**Proximity partners of the FOXD1 transcription factor in human 293T cells (TurboID)**

FOXD1, a forkhead box transcription factor, was fused to the biotin ligase TurboID and expressed in human 293T cells. Brief biotin treatment labels proteins close to the fusion in living cells, and these were captured on streptavidin beads. The pull-downs were compared with cells expressing TurboID alone. The study tests whether FOX proteins act as regulators of Wnt/β-catenin-dependent transcription and which cofactors they recruit.

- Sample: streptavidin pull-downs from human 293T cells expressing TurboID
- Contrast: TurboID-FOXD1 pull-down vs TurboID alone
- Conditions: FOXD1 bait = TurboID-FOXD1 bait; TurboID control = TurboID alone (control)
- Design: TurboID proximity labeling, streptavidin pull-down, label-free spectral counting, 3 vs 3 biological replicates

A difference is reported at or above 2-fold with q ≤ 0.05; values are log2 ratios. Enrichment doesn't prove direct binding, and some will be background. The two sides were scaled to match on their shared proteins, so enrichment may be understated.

Of 2809 proteins compared, 95 were enriched.

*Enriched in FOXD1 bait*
SMARCC1 (SWI/SNF complex subunit SMARCC1): +4.4, 3/3 agree, q=0.002; ARID1A (AT-rich interactive domain-containing protein 1A): +4.2, 3/3 agree, q=0.002; KIF20A (Kinesin-like protein KIF20A): +3.7, 3/3 agree, q=0.005; CPSF1 (Cleavage and polyadenylation specificity factor subunit 1): +3.7, 3/3 agree, q=0.007; SMCHD1 (Structural maintenance of chromosomes flexible hinge domain-containing protein 1): +3.5, 3/3 agree, q=0.002; PRPF8 (Pre-mRNA-processing-splicing factor 8): +3.3, 3/3 agree, q=0.004; EP300 (Histone acetyltransferase p300): +3.3, 3/3 agree, q=0.03; PDS5B (Sister chromatid cohesion protein PDS5 homolog B): +3.2, 3/3 agree, q=0.02; DIDO1 (Death-inducer obliterator 1): +3.2, 3/3 agree, q=0.03; SMC1A (Structural maintenance of chromosomes protein 1A): +3.1, 3/3 agree, q=0.002; GTF3C1 (General transcription factor 3C polypeptide 1): +3.1, 3/3 agree, q=0.003; MED15 (Mediator of RNA polymerase II transcription subunit 15): +3.0, 3/3 agree, q=0.03; PNN (Pinin): +3.0, 3/3 agree, q=0.03; KDM2A (Lysine-specific demethylase 2A): +3.0, 3/3 agree, q=0.02; KNOP1 (Lysine-rich nucleolar protein 1): +3.0, 3/3 agree, q=0.03; SUZ12 (Polycomb protein SUZ12): +2.9, 3/3 agree, q=0.03; RIF1 (Telomere-associated protein RIF1): +2.9, 3/3 agree, q=0.03; BPTF (Nucleosome-remodeling factor subunit BPTF): +2.9, 3/3 agree, q=0.03; CHD1L (Chromodomain-helicase-DNA-binding protein 1-like): +2.9, 3/3 agree, q=0.03; TOP2B (DNA topoisomerase 2-beta): +2.9, 3/3 agree, q=0.007; SRCAP (Helicase SRCAP): +2.8, 3/3 agree, q=0.04; CUX1 (Homeobox protein cut-like 1): +2.8, 3/3 agree, q=0.03; TASOR (Protein TASOR): +2.8, 3/3 agree, q=0.04.
SCAF8 (SR-related and CTD-associated factor 8): +2.8, 3/3 agree, q=0.03; SMARCA4 (SWI/SNF-related matrix-associated actin-dependent regulator of chromatin subfamily A member 4): +2.7, 3/3 agree, q=0.007; SIN3A (Paired amphipathic helix protein Sin3a): +2.7, 3/3 agree, q=0.009; NUMA1 (Nuclear mitotic apparatus protein 1): +2.7, 3/3 agree, q=0.03; RNF40 (E3 ubiquitin-protein ligase BRE1B): +2.7, 3/3 agree, q=0.002; SUPT6H (Transcription elongation factor SPT6): +2.6, 3/3 agree, q=0.004; BEND3 (BEN domain-containing protein 3): +2.6, 3/3 agree, q=0.03; WDR33 (pre-mRNA 3' end processing protein WDR33): +2.5, 3/3 agree, q=0.04; UBR5 (E3 ubiquitin-protein ligase UBR5): +2.4, 3/3 agree, q=0.02; ANAPC1 (Anaphase-promoting complex subunit 1): +2.4, 3/3 agree, q=0.05; BRD4 (Bromodomain-containing protein 4): +2.4, 3/3 agree, q=0.03; THOC2 (THO complex subunit 2): +2.4, 3/3 agree, q=0.05; PAF1 (RNA polymerase II-associated factor 1 homolog): +2.4, 3/3 agree, q=0.02; POLR3A (DNA-directed RNA polymerase III subunit RPC1): +2.3, 3/3 agree, q=0.03; UHRF1 (E3 ubiquitin-protein ligase UHRF1): +2.2, 3/3 agree, q=0.009; NCOR1 (Nuclear receptor corepressor 1): +2.2, 3/3 agree, q=0.03; TOP2A (DNA topoisomerase 2-alpha): +2.2, 3/3 agree, q=0.002; SMARCC2 (SWI/SNF complex subunit SMARCC2): +2.2, 3/3 agree, q=0.03; RNF20 (E3 ubiquitin-protein ligase BRE1A): +2.2, 3/3 agree, q=0.005; PAPOLA (Poly(A) polymerase alpha): +2.1, 3/3 agree, q=0.03; KIF4A (Chromosome-associated kinesin KIF4A): +2.1, 3/3 agree, q=0.006; NIPBL (Nipped-B-like protein): +2.1, 3/3 agree, q=0.02; SPEN (Msx2-interacting protein): +2.0, 3/3 agree, q=0.03.
CDC5L (Cell division cycle 5-like protein): +1.9, 3/3 agree, q=0.002; CHAF1A (Chromatin assembly factor 1 subunit A): +1.9, 3/3 agree, q=0.03; SMC3 (Structural maintenance of chromosomes protein 3): +1.9, 3/3 agree, q=0.03; GTF2I (General transcription factor II-I): +1.8, 3/3 agree, q=0.004; TCERG1 (Transcription elongation regulator 1): +1.8, 3/3 agree, q=0.01; SYMPK (Symplekin): +1.8, 3/3 agree, q=0.009; DDX10 (Probable ATP-dependent RNA helicase DDX10): +1.7, 3/3 agree, q=0.05; TRIP12 (E3 ubiquitin-protein ligase TRIP12): +1.7, 3/3 agree, q=0.04; RBM17 (Splicing factor 45): +1.7, 3/3 agree, q=0.01; SUGP2 (SURP and G-patch domain-containing protein 2): +1.7, 3/3 agree, q=0.02; CLTC (Clathrin heavy chain 1): +1.7, 3/3 agree, q=0.03; MDC1 (Mediator of DNA damage checkpoint protein 1): +1.6, 3/3 agree, q=0.002; RANBP2 (E3 SUMO-protein ligase RanBP2): +1.6, 3/3 agree, q=0.009; SSRP1 (FACT complex subunit SSRP1): +1.5, 3/3 agree, q=0.03; RPRD2 (Regulation of nuclear pre-mRNA domain-containing protein 2): +1.5, 3/3 agree, q=0.02; ZNF638 (Zinc finger protein 638): +1.5, 3/3 agree, q=0.02; SMARCA5 (SWI/SNF-related matrix-associated actin-dependent regulator of chromatin subfamily A member 5): +1.5, 3/3 agree, q=0.02; BAZ1B (Tyrosine-protein kinase BAZ1B): +1.4, 3/3 agree, q=0.02; CHD4 (Chromodomain-helicase-DNA-binding protein 4): +1.4, 3/3 agree, q=0.005; SUPT5H (Transcription elongation factor SPT5): +1.4, 3/3 agree, q=0.03; POLA1 (DNA polymerase alpha catalytic subunit): +1.4, 3/3 agree, q=0.05; SUPT16H (FACT complex subunit SPT16): +1.4, 3/3 agree, q=0.02; ACIN1 (Apoptotic chromatin condensation inducer in the nucleus): +1.4, 3/3 agree, q=0.01.
MTREX (Exosome RNA helicase MTR4): +1.3, 3/3 agree, q=0.02; EFTUD2 (116 kDa U5 small nuclear ribonucleoprotein component): +1.3, 3/3 agree, q=0.02; PRPF6 (Pre-mRNA-processing factor 6): +1.3, 3/3 agree, q=0.03; RBM25 (RNA-binding protein 25): +1.3, 3/3 agree, q=0.04; PC (Pyruvate carboxylase, mitochondrial): +1.2, 3/3 agree, q=0.02; PRPF19 (Pre-mRNA-processing factor 19): +1.2, 3/3 agree, q=0.03; AHCTF1 (Protein ELYS): +1.2, 3/3 agree, q=0.03; MSH6 (DNA mismatch repair protein Msh6): +1.1, 3/3 agree, q=0.03; CHERP (Calcium homeostasis endoplasmic reticulum protein): +1.1, 3/3 agree, q=0.04; NUP153 (Nuclear pore complex protein Nup153): +1.1, 3/3 agree, q=0.03; U2SURP (U2 snRNP-associated SURP motif-containing protein): +1.1, 3/3 agree, q=0.04.

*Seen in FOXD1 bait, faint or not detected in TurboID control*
FOXD1 (Forkhead box protein D1): 3/3 replicates; UTP20 (Small subunit processome component 20 homolog): 3/3 replicates; POLE (DNA polymerase epsilon catalytic subunit A): 3/3 replicates; POLR3B (DNA-directed RNA polymerase III subunit RPC2): 3/3 replicates; PBRM1 (Protein polybromo-1): 3/3 replicates; ATRX (Transcriptional regulator ATRX): 3/3 replicates; CTR9 (RNA polymerase-associated protein CTR9 homolog): 3/3 replicates; BAZ2A (Bromodomain adjacent to zinc finger domain protein 2A): 3/3 replicates; SCAF4 (SR-related and CTD-associated factor 4): 3/3 replicates; POLR1A (DNA-directed RNA polymerase I subunit RPA1): 3/3 replicates; TAF6 (Transcription initiation factor TFIID subunit 6): 3/3 replicates; CPSF4 (Cleavage and polyadenylation specificity factor subunit 4): 3/3 replicates; JUNB (Transcription factor JunB): 3/3 replicates; TPR (Nucleoprotein TPR): 3/3 replicates; KMT2A (Histone-lysine N-methyltransferase 2A): 3/3 replicates.

The enriched proteins are mostly chromatin and transcription machinery: SWI/SNF subunits (SMARCC1, ARID1A, SMARCA4, PBRM1), the acetyltransferase EP300, the SIN3A and Polycomb (SUZ12) corepressors, cohesin components (SMC1A, PDS5B) and RNA-processing factors such as CPSF1 and PRPF8. Proximity labelling reports nearness, not direct binding.